# Hydrogen peroxide response of a yeast strain expressing only eIF4G2

In this Saccharomyces cerevisiae strain (BY4742 background), eIF4G2 (TIF4632) is the only eIF4G, the scaffold of the cap-binding eIF4F translation initiation complex. It is expressed at about the level of total eIF4G in wild-type cells. Exponentially growing cells in synthetic complete glucose medium were exposed to 0.4 mM hydrogen peroxide for 1 h and compared with untreated cells of the same strain. The two yeast eIF4G isoforms have been considered functionally redundant, but this study finds that eIF4G1, not eIF4G2, is specifically required for the translational response to oxidative stress. This strain is more sensitive to peroxide than wild-type cells or a strain with only eIF4G1.

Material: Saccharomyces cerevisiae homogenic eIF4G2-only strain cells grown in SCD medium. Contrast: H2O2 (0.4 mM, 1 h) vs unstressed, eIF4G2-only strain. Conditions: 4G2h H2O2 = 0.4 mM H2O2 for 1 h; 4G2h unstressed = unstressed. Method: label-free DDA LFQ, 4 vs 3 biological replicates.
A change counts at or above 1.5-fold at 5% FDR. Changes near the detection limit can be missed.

Of 985 proteins tested, 16 were higher and 4 lower in “4G2h H2O2” than in “4G2h unstressed”.

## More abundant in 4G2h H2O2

| Gene | Protein name | Factor | Same direction in |
| --- | --- | --- | --- |
| YML131W | Uncharacterized membrane protein YML131W | 4× | 4/4 |
| HSP31 | Glutathione-independent glyoxalase HSP31 | 3.3× | 4/4 |
| GPX2 | Glutathione peroxidase-like peroxiredoxin 2 | 3.3× | 4/4 |
| CCP1 | Cytochrome c peroxidase, mitochondrial | 2.8× | 4/4 |
| GRE2 | NADPH-dependent methylglyoxal reductase GRE2 | 2.7× | 4/4 |
| SOD2 | Superoxide dismutase [Mn], mitochondrial | 2.4× | 4/4 |
| PRX1 | Peroxiredoxin PRX1, mitochondrial | 2.3× | 4/4 |
| TRX2 | Thioredoxin-2 | 2.1× | 4/4 |
| TRR1 | Thioredoxin reductase 1 | 2.1× | 4/4 |
| TSL1 | Trehalose synthase complex regulatory subunit TSL1 | 2× | 4/4 |
| ECM29 | Proteasome component ECM29 | 1.9× | 4/4 |
| YNL134C | Uncharacterized protein YNL134C | 1.8× | 4/4 |
| TSA1 | Peroxiredoxin TSA1 | 1.6× | 4/4 |

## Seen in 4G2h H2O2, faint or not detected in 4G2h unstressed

| Symbol | Protein | Replicates detected |
| --- | --- | --- |
| TSA2 | Peroxiredoxin TSA2 | 4/4 |
| SRX1 | Sulfiredoxin | 4/4 |
| HBN1 | Putative nitroreductase HBN1 | 4/4 |

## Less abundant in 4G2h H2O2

| Symbol | Protein | Factor | Same direction in |
| --- | --- | --- | --- |
| EMP24 | Endosomal protein P24B | 1.5× | 3/3 |
| RPL38 | Large ribosomal subunit protein eL38 | 1.5× | 4/4 |

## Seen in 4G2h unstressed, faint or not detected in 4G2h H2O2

| Gene name | Protein name | Replicates detected |
| --- | --- | --- |
| UBC4/UBC5 | Ubiquitin-conjugating enzyme E2 4 | 3/3 |
| RFC4 | Replication factor C subunit 4 | 3/3 |

Core peroxide-defence proteins still increase in this strain, among them GPX2, HSP31, CCP1, GRE2, SOD2, PRX1, TRX2 and TRR1, while SRX1 and TSA2 were detected only after treatment. The trehalose synthase regulator TSL1 and the proteasome adaptor ECM29 also rose, and the ribosomal protein RPL38 fell.